Chlamydomonas reinhardtii Uncharacterized protein (CHLRE_14g613550v5)

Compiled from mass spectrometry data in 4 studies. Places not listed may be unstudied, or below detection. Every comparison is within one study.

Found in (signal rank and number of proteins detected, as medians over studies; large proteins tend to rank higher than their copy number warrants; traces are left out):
* cultured cells; no. 2200 of 7400 (2 studies)

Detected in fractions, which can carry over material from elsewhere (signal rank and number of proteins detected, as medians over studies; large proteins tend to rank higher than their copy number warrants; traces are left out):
* cultured cells, cilia; no. 100 of 820 (1 study)
* cilia; no. 180 of 1100 (1 study)